## Gallus gallus Uncharacterized protein (EBAG9)

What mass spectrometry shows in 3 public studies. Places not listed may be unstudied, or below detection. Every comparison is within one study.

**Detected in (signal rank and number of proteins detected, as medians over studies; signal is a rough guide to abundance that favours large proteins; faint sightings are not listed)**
* bursa of Fabricius (Gallus gallus with Reticuloendotheliosis virus): no. 3200 of 5600 (1 study)
* DT40 cells: no. 3700 of 6100 (1 study)
* midbrain: no. 3900 of 5800 (1 study)